**Protein content of male mouse liver after 16 weeks on a low-fat diet [1-314 of 5978]**

Livers were taken from adult male mice fed a low-fat control diet for 16 weeks at 22 °C. They serve as controls in a study of fatty liver disease induced by a fast food-mimicking diet.

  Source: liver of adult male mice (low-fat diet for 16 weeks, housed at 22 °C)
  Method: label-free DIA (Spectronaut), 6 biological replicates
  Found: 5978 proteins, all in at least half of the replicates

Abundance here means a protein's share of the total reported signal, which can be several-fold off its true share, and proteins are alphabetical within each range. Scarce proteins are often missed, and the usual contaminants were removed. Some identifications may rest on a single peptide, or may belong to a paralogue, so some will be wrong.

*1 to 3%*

  Aldob
  Ass1
  Atp5f1a
  Atp5f1b
  Bhmt
  Ca3
  Cps1
  Fabp1
  H2ac4/H2ac6/H2ac7/…
  Hba
  Hbb-b2

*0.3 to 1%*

  Acaa2
  Acta2
  Actbl2
  Actg1
  Adh1
  Ahcy
  Alb
  Aldh1b1
  Aldh2
  Eef1a1
  Eno1
  Etfb
  Fbp1
  Gapdh
  Gsta3
  Gstp1
  H2bc9/H2bc4
  H3c1
  H4c1
  Hmgcs2
  Hspe1
  Ldha
  Mtco2
  P4hb
  Prdx1
  Rgn
  Scp2
  Selenbp2
  Slc25a5
  Sord

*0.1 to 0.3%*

  Abhd14b
  Acat1
  Acat2
  Acox1
  Acsf2
  Acsl1
  Actb
  Adh5
  Adk
  Ak3
  Akr1a1
  Akr1c18
  Akr1c6
  Aldh1a1
  Aldh1a7
  Aldh1l1
  Aldh4a1
  Aldh6a1
  Aldoc
  Apoa1
  Apoe
  Arg1
  Arhgap42
  Asl
  Atp5f1e
  Atp5mc2
  Atp5pb
  Atp5pd
  Atp5po
  Calr
  Cat
  Ccnl1
  Ces1c
  Ces3a
  Ces3b
  Cox4i1
  Cox5a
  Cox6c
  Cth
  Cyb5a
  Cyb5r3
  Cyp2c29
  Cyp2d10
  Cyp2e1
  Ddt
  Decr1
  Dmgdh
  Dnah17
  Eef2
  Ehhadh
  Eif4a1
  Etfa
  Fah
  Fh
  Fmo5
  Glo1
  Glud1
  Glul
  Gnmt
  Got1
  Got2
  Gpd1
  Gpx1
  Grhpr
  Gstm1
  Gstz1
  H1-0
  H1-3
  H1-4
  Haao
  Hadh
  Hadha
  Hbb-b1
  Hpd
  Hsp90ab1
  Hsp90b1
  Hspa5
  Hspa8
  Hspd1
  Idh1
  Inmt
  Kdm1a
  Khk
  Krt18
  Krt8
  Mat1a
  Mdh1
  Mdh2
  Mgst1
  Mical3
  Mtarc2
  Mtrex
  Mup1
  Nme1
  Nup85
  Otc
  Pc
  Pdia3
  Pgrmc1
  Phb1
  Pklr
  Ppia
  Prdx5
  Prdx6
  Ptk2
  Ptms
  Pygl
  Ranbp2
  Rdh7
  Rida
  Rpl10a
  Rpl12
  Rpl13
  Rpl14
  Rpl15
  Rpl18
  Rpl26
  Rpl3
  Rpl34
  Rpl8
  Rps13
  Rps16
  Rps18
  Rps2
  Rps20
  Rps25
  Rps26
  Rps27a
  Rps4x
  Rps9
  Rufy3
  Sardh
  Serpina1a
  Slc25a13
  Slc25a20
  Sod1
  Tkfc
  Tpi1
  Tst
  Ugt1a7
  Ugt2b17
  Uox
  Uqcrc1
  Uqcrc2
  Uqcrfs1
  Uroc1
  Usp7
  Utp14b

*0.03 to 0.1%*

  Aadac
  Aass
  Abat
  Acaa1a
  Acaa1b
  Acadm
  Aco2
  Acsl5
  Acsm1
  Aifm1
  Ak2
  Akr1c13
  Aldh7a1
  Aldh9a1
  Anxa5
  Aox3
  Atp5f1c
  Atp5f1d
  Atp5mf
  Bdh1
  Ces2a
  Cfl1
  Clk1
  Comt
  Cox6b1
  Cryz
  Cs
  Cyp2c54
  Cyp2d9
  Cyp2f2
  Cyp3a11
  Dbi
  Echs1
  Eef1b
  Eef1g
  Eftud2
  Eno2
  Eno3
  Ephx1
  Ephx2
  Esd
  Fasn
  Fau
  Fdx1
  Fmo4
  H1-1
  Hadhb
  Hal
  Hgd
  Hmgcl
  Hpx
  Hsd11b1
  Hsd17b4
  Me1
  Mif
  Msn
  Mthfd1
  Mup18/Mup6/Mup11
  Nat8f1
  Ndrg2
  Notch1
  Oat
  Pah
  Park7
  Pbld2
  Pcbd2
  Pecr
  Pgk1
  Pgm1
  Phb2
  Pkp4
  Plcg2
  Ppa1
  Ppib
  Prrc2c
  Pygm
  Qdpr
  Rack1
  Rpl10
  Rpl11
  Rpl13a
  Rpl17
  Rpl27
  Rpl27a
  Rpl28
  Rpl30
  Rpl31
  Rpl36
  Rpl4
  Rpl6
  Rplp1
  Rpn1
  Rps11
  Rps14
  Rps15a
  Rps19
  Rps27
  Rps3
  Rps3a
  Rps5
  Rps7
  Rpsa
  Sdhb
  Sec14l2
  Sec61b
  Sfn
  Shmt1
  Shmt2
  Slc25a3
  Slc27a2
  Slc27a5
  Snd1
  Sod2
  Tf
  Tkt
  Tmt1b
  Ttc32
  Ttc36
  Tuba1c
  Ubl7
  Ugp2
  Ugt1a1
  Uqcrh
  Vcp
  Vim

Abundant hepatocyte enzymes lead the list, among them betaine-homocysteine methyltransferase, aldolase B, and the urea-cycle enzymes Ass1 and Cps1. Glutathione S-transferase P1 ranks high, as is typical of male mouse liver. Haemoglobin comes from blood retained in the tissue.